**Homo sapiens Prefoldin subunit 3 (VBP1) [P61758] (entries 1 to 235 of 940)**

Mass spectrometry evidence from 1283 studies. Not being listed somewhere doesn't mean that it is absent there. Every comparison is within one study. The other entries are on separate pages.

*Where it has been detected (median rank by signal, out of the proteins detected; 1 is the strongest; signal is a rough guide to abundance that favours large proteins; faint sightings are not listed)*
myotubes: #200 of 4800 (1 study)
NCI-H660 cells: #290 of 9500 (1 study)
embryoid bodies: #370 of 7200 (1 study)
T-ALL cells: #390 of 7500 (1 study)
Flp-In 293 cells: #410 of 7700 (1 study)
GSC456 glioblastoma stem cells: #410 of 7000 (1 study)
QBI-293 cells: #430 of 7000 (1 study)
lymphoma cell lines: #510 of 9100 (1 study)
osteosarcoma cells: #450 of 7100 (1 study)
colon cancer cells: #450 of 6100 (1 study)
SeAx cells: #340 of 3500 (1 study)
MDA-MB-436 cells: #240 of 1600 (1 study)
double-positive cells: #480 of 5800 (1 study)
neurons: #490 of 5800 (1 study)
HD-MB03 cells: #430 of 4300 (2 studies, 200 to 660)
SNU-C5 cells: #590 of 8000 (1 study)
VL-17A cells: #520 of 6100 (1 study)
SNU-C5 cells (Homo sapiens with Escherichia coli): #640 of 9100 (1 study)
AC16 cells (Homo sapiens with Severe acute respiratory syndrome coronavirus 2): #450 of 4400 (1 study)
AMO-1 cells: #430 of 3900 (2 studies, 220 to 640)
mammary epithelial and breast cancer cell lines: #460 of 4300 (1 study)
NALM-6 cells: #640 of 8100 (1 study)
hepatic progenitor cells: #420 of 3400 (1 study)
NCI-H929 cells: #670 of 8500 (1 study)
OPM-2 cells: #660 of 8100 (1 study)
RC-K8 cells: #660 of 7800 (1 study)
OV81.2 cells: #630 of 7200 (1 study)
BLM cells: #660 of 7700 (1 study)
NCI-H1975 cells: #670 of 7900 (1 study)
A549 cells (Homo sapiens with Simian adenovirus Y25 with Severe acute respiratory syndrome coronavirus 2): #600 of 6400 (1 study)
colorectal cancer organoids: #610 of 6300 (2 studies, 410 to 810)
MOLT-4 cells: #590 of 5600 (2 studies, 390 to 800)
iPSC-derived midbrain progenitor cells: #660 of 6700 (1 study)
SK-MEL-147 cells: #740 of 8000 (1 study)
giant cell tumor of bone cells: #700 of 7000 (1 study)
LM2 cells: #710 of 7400 (1 study)
telencephalic organoids: #640 of 5900 (1 study)
PANC-1 and stellate cell co-culture: #390 of 2200 (1 study)
iPSC-derived neural cells: #770 of 8300 (1 study)
HEK293 Flp-In cells: #780 of 8400 (1 study)
K562 cells: #670 of 6000 (22 studies, middle half 630 to 1300)
MRC-5 cells (Homo sapiens with Simian adenovirus Y25 with Severe acute respiratory syndrome coronavirus 2): #670 of 5900 (1 study)
SU-DIPGXIII cells: #450 of 2600 (1 study)
iPSC-derived astrocytes (Homo sapiens with JC polyomavirus): #770 of 7600 (1 study)
OCI-Ly1 cells: #790 of 7900 (1 study)
NCI-H1568 cells: #750 of 7200 (1 study)
Huh7 xenograft tumor (Homo sapiens with Mus musculus): #590 of 4400 (1 study)
KMS-34 cells: #610 of 4700 (1 study)
Panc-1 cells: #670 of 5600 (8 studies, middle half 580 to 720)
THP-1 macrophages (Homo sapiens with Vaccinia virus): #770 of 7200 (1 study)
PL-21 cells: #690 of 5700 (1 study)
293T cells (Homo sapiens with Severe acute respiratory syndrome coronavirus 2): #790 of 7600 (1 study)
iPSC-derived neuronal cells: #800 of 7600 (1 study)
T2 cells: #640 of 4700 (1 study)
A2780 cells: #730 of 6100 (4 studies, 320 to 1100)
HEK293T cells: #680 of 5300 (46 studies, middle half 560 to 1100)
Ewing sarcoma xenograft tumors (Homo sapiens with Mus musculus): #700 of 5600 (1 study)
WM239A cells: #810 of 7200 (1 study)
H1299 cells: #810 of 7300 (3 studies, 410 to 960)
MM.1S cells: #720 of 5600 (8 studies, middle half 620 to 910)
CHME3 cells: #590 of 3800 (1 study)
Panc 10.05 cells: #710 of 5500 (1 study)
OMM2.5 cells: #560 of 3400 (1 study)
brain endothelial cells: #890 of 8500 (1 study)
SET-2 cells: #750 of 5900 (1 study)
SKM-1 cells: #760 of 6000 (1 study)
UT-7 cells: #750 of 5900 (1 study)
U1 cells (Homo sapiens with Human immunodeficiency virus 1): #790 of 6400 (1 study)
SW480 cells: #810 of 6700 (8 studies, middle half 680 to 1300)
SW1990 cells: #830 of 7000 (1 study)
Jurkat cells: #750 of 5600 (19 studies, middle half 630 to 1000)
SNU-423 cells: #820 of 6600 (1 study)
brain organoids (Homo sapiens with Oropouche virus): #730 of 5200 (1 study)
cholangiocytes: #880 of 7500 (1 study)
SK-N-SH cells (Homo sapiens with Severe acute respiratory syndrome coronavirus 2): #690 of 4600 (1 study)
BT-549 cells: #780 of 5900 (4 studies, 500 to 1000)
MM6 cells: #790 of 5900 (1 study)
fibroblasts (Homo sapiens with Murine respirovirus): #880 of 7300 (1 study)
urothelial cells: #890 of 7500 (1 study)
HAP1 cells: #860 of 7000 (12 studies, middle half 760 to 1100)
T-REx-293 cells: #870 of 7100 (2 studies, 690 to 1000)
urothelial cells (Homo sapiens with BK polyomavirus): #900 of 7500 (1 study)
epithelial cells: #550 of 2900 (1 study)
JJN-3 cells: #950 of 8400 (1 study)
HFFF2 cells (Homo sapiens with Human betaherpesvirus 5): #860 of 6800 (1 study)
H441 cells: #910 of 7600 (3 studies, 890 to 1300)
stem cell-derived cerebral organoids: #780 of 5600 (1 study)
induced neurons: #800 of 5900 (5 studies, 650 to 1700)
hepatocyte-like cells: #600 of 3300 (1 study)
ovarian clear cell carcinoma cells: #820 of 6100 (1 study)
COR-L24 cells: #970 of 8500 (1 study)
kidney endothelial cells: #980 of 8500 (1 study)
SIG-M5 cells: #810 of 5800 (1 study)
RPMI-8226 cells: #740 of 4900 (3 studies, 560 to 780)
lung endothelial cells: #990 of 8500 (1 study)
cardiac endothelial cells: #990 of 8400 (1 study)
osteoblasts: #910 of 7100 (1 study)
glioma stem cells: #910 of 7000 (3 studies, 620 to 960)
MelJuSo cells: #770 of 5000 (2 studies, 640 to 890)
HK-2 cells (Homo sapiens with Severe acute respiratory syndrome coronavirus 2): #720 of 4300 (1 study)
dermal microvascular endothelial cells: #890 of 6700 (2 studies, 660 to 1100)
liver endothelial cells: #1000 of 8400 (1 study)
SCaBER cells: #810 of 5400 (1 study)
PeTa cells: #670 of 3700 (1 study)
hematopoietic stem cells: #650 of 3500 (1 study)
ABC-1 cells: #640 of 3300 (1 study)
synovial membrane: #930 of 7000 (1 study)
A375 cells: #860 of 5900 (14 studies, middle half 680 to 1100)
renal proximal tubular epithelial cells (Homo sapiens with BK polyomavirus): #970 of 7500 (1 study)
NB1 cells: #1000 of 8300 (2 studies, 790 to 1300)
neural stem cells: #1000 of 8400 (2 studies, 850 to 1200)
renal proximal tubular epithelial cells: #970 of 7500 (1 study)
H9 embryonic stem cells: #760 of 4600 (1 study)
SH-SY5Y cells: #950 of 7100 (15 studies, middle half 710 to 990)
H1792 cells: #610 of 2900 (1 study)
SK-BR-3 cells: #840 of 5600 (3 studies, 480 to 1300)
SK-MEL-239 cells: #770 of 4700 (1 study)
Mono-Mac-6 cells: #870 of 6000 (1 study)
pleura: #840 of 5500 (1 study)
LPS141 cells: #920 of 6600 (1 study)
blood outgrowth endothelial cells: #1000 of 8300 (1 study)
iPSC-derived dopaminergic neurons: #1100 of 8800 (1 study)
A549-ACE2 cells: #850 of 5700 (3 studies, 760 to 1000)
Flp-In T-REx 293 cells: #1000 of 8300 (1 study)
iPSC-derived midbrain dopaminergic neurons: #930 of 6800 (2 studies, 860 to 1000)
BT-20 cells: #880 of 6000 (2 studies, 870 to 890)
KM12SM cells: #930 of 6700 (1 study)
low-grade serous ovarian carcinoma cell lines: #850 of 5500 (1 study)
LP-1 cells: #1000 of 8100 (1 study)
endothelial colony forming cells: #1000 of 8300 (1 study)
MDA-MB-231-LM2 cells: #860 of 5600 (1 study)
MOLM-13 cells: #1000 of 7600 (2 studies, 770 to 1300)
NCI-H2030 cells: #870 of 5600 (2 studies, 860 to 880)
U2OS cells: #840 of 5200 (18 studies, middle half 710 to 1300)
pluripotent stem cell-derived neurons: #740 of 4100 (1 study)
SW620 cells: #950 of 6700 (4 studies, 500 to 1100)
GP2d cells: #920 of 6200 (1 study)
293T cells: #860 of 5400 (2 studies, 840 to 880)
neural progenitor cells: #740 of 4000 (6 studies, 570 to 1800)
SNU-387 cells: #940 of 6300 (2 studies, 770 to 1100)
HT-29 cells: #1000 of 7100 (6 studies, 200 to 1800)
Ewing sarcoma cells: #1000 of 7300 (1 study)
IMR-32 cells: #670 of 3200 (1 study)
A549-ACE2 cells (Homo sapiens with Severe acute respiratory syndrome coronavirus 2): #900 of 5700 (3 studies, 720 to 1100)
MCF7 and T47D cells: #1000 of 7400 (1 study)
prefrontal cortex: #850 of 5100 (2 studies, 780 to 920)
testis: #910 of 5700 (1 study)
HGEK-16 gingival keratinocytes (Homo sapiens with Aggregatibacter actinomycetemcomitans): #690 of 3300 (1 study)
HEL cells: #890 of 5500 (1 study)
imBMEP-A cells: #710 of 3500 (1 study)
TT cells: #1100 of 8100 (1 study)
pancreatic tumor: #1100 of 8200 (2 studies)
HFFF2 cells: #990 of 6700 (1 study)
HUVEC-CS cells: #940 of 5900 (1 study)
pericytes (Homo sapiens with Human immunodeficiency virus 1 with Severe acute respiratory syndrome coronavirus 2): #980 of 6500 (1 study)
HEK293 cells: #910 of 5500 (51 studies, middle half 690 to 1200)
Huh7 cells (Homo sapiens with Severe acute respiratory syndrome coronavirus 2): #940 of 5900 (2 studies, 740 to 1100)
SF188 cells: #640 of 2800 (1 study)
MFM223 and MDA-MB-231 cells: #1000 of 6900 (1 study)
JHOC-5 cells: #1000 of 6900 (2 studies)
BEAS-2B cells: #880 of 5100 (2 studies, 590 to 1200)
OVCAR-3 cells: #1100 of 7300 (3 studies, 760 to 1900)
hTERT RPE-1 cells: #1000 of 7100 (3 studies, 980 to 2000)
SK-N-BE(2) cells: #1000 of 6600 (2 studies, 650 to 1400)
HCA2 fibroblasts: #550 of 2000 (1 study)
HMy2.C1R cells: #1100 of 7700 (1 study)
PC-3 cells: #950 of 5800 (10 studies, middle half 930 to 1100)
U937 cells: #920 of 5400 (6 studies, 820 to 1800)
SQ20B cells: #710 of 3200 (1 study)
RS4;11 cells: #960 of 5800 (1 study)
pericytes (Homo sapiens with Severe acute respiratory syndrome coronavirus 2): #1000 of 6500 (1 study)
1BR3-hTERT cells: #1100 of 7400 (1 study)
OKF6/TERT1 cells: #820 of 4100 (1 study)
myocardium: #680 of 2800 (1 study)
Caki-1 cells: #600 of 2200 (3 studies, 430 to 1200)
MCF-7 cells: #870 of 4600 (33 studies, middle half 700 to 1200)
PLB-985 cells: #990 of 5900 (1 study)
iPSC-derived myoblasts: #980 of 5700 (1 study)
SUM159PT cells: #970 of 5600 (5 studies, 550 to 1400)
HGEK-16 gingival keratinocytes (Homo sapiens with Aggregatibacter aphrophilus): #750 of 3300 (1 study)
KM12L4a cells: #980 of 5600 (1 study)
SEM cells: #1200 of 8100 (1 study)
aortic endothelial cells: #1000 of 6100 (2 studies, 880 to 1200)
KBM-7 cells: #1100 of 7500 (1 study)
NB4 cells: #920 of 4900 (2 studies, 910 to 920)
A549 cells (Homo sapiens with Severe acute respiratory syndrome coronavirus 2): #830 of 4100 (4 studies, 700 to 1400)
dermal lymphatic endothelial cells: #890 of 4600 (1 study)
1321N1 cells: #1400 of 11000 (1 study)
HGEK-16 gingival keratinocytes (Homo sapiens with Aggregatibacter aphrophilus with Aggregatibacter actinomycetemcomitans): #760 of 3300 (1 study)
synovial fibroblasts: #840 of 4100 (2 studies, 510 to 1200)
EBC-1 cells: #930 of 5000 (2 studies, 670 to 1200)
ME-1 cells: #1000 of 5800 (1 study)
bone marrow mesenchymal stem cells: #990 of 5500 (2 studies, 730 to 1200)
HCT-15 cells: #1000 of 5900 (2 studies, 440 to 1600)
skin organoid epidermis: #1100 of 7100 (1 study)
CD4+CCR6+ T cells: #950 of 5000 (1 study)
SK-MEL-2 cells: #1100 of 6600 (1 study)
KM12C cells: #1100 of 6800 (1 study)
pancreatic duct-like organoids: #970 of 5200 (2 studies, 620 to 1300)
22Rv1 cells: #970 of 5100 (8 studies, middle half 680 to 1000)
LUHMES cells: #930 of 4700 (2 studies, 830 to 1000)
A375R cells: #1000 of 5600 (1 study)
HFFF-TERT fibroblasts: #1100 of 6900 (2 studies, 660 to 1600)
SK-N-BE(2)-C cells: #940 of 4700 (1 study)
MDA-MB-231 cells: #900 of 4300 (38 studies, middle half 690 to 1300)
A1847 cells: #910 of 4400 (1 study)
A549 cells (Homo sapiens with Influenza A virus): #1200 of 7100 (4 studies, 940 to 2300)
Ramos cells: #930 of 4500 (5 studies, 660 to 1500)
DU145 cells: #1100 of 6200 (2 studies, 1000 to 1200)
coronary artery smooth muscle cells: #830 of 3600 (2 studies, 700 to 960)
Merkel cell carcinoma xenograft tumor (Homo sapiens with Mus musculus): #1400 of 11000 (1 study)
luminal progenitor cells: #1100 of 5800 (1 study)
umbilical vein endothelial cells: #1000 of 5600 (4 studies, 680 to 2200)
MAST109 cells: #1300 of 8700 (1 study)
A549-ACE2 cells (Homo sapiens with Severe acute respiratory syndrome-related coronavirus): #1100 of 5700 (1 study)
differentiated neural progenitor cells: #1100 of 5900 (1 study)
cortical neurons: #650 of 2200 (1 study)
oral squamous cell carcinoma: #950 of 4600 (1 study)
HFFF-TERT fibroblasts (Homo sapiens with Vaccinia virus): #1200 of 6900 (2 studies, 670 to 1700)
LNCaP cells: #1100 of 6100 (6 studies, 370 to 2300)
A549 cells: #1100 of 6200 (29 studies, middle half 900 to 1400)
kidney tubular epithelial cells: #1400 of 9200 (1 study)
SNU-475 cells: #450 of 1000 (1 study)
iPSC-derived neurons: #1200 of 6800 (6 studies, 660 to 2600)
EOL-1 cells: #1100 of 5900 (1 study)
HCT116 cells: #1000 of 5300 (33 studies, middle half 750 to 1400)
neuroblastoma cells: #740 of 2700 (2 studies, 660 to 820)
pancreatic cancer cells: #1200 of 7000 (2 studies, 800 to 1600)
right ventricle myocardium: #730 of 2600 (1 study)
NT2 cells: #1100 of 6100 (2 studies, 970 to 1300)
Kasumi-1 cells: #960 of 4500 (3 studies, 700 to 1100)
RD cells (Homo sapiens with Enterovirus A71): #730 of 2600 (1 study)
mesenchymal stem cells: #1100 of 6300 (3 studies, 540 to 1400)
mobilized peripheral blood CD34+ cells: #1300 of 8300 (1 study)
EA.hy926 cells: #1300 of 7900 (2 studies, 1000 to 1500)